Daphnia magna APZ42_019897 Midline fasciclin

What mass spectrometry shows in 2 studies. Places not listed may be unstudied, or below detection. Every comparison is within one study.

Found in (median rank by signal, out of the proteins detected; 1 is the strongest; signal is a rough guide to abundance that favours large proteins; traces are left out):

gut — #1900 of 5000 (1 study)
whole organism — #1400 of 2300 (1 study)
whole body — #2000 of 4400 (1 study)